## STI1 domain-containing protein (LOC100272888), Zea mays

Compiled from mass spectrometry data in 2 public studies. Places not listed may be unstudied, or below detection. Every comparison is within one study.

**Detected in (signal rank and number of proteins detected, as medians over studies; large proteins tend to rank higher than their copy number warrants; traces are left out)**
- leaf [no. 670 of 1400 (2 studies, 660 to 680)]

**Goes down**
- leaves of popcorn inbred line P2 (high nitrogen use efficiency) at V6 stage; low nitrogen (10% N) vs high nitrogen (100% N): 3x (n=3)
- leaves of popcorn maize seedlings of the osmotic-sensitive inbred line 1877-3; PEG osmotic stress vs control in sensitive line: 3x (n=3)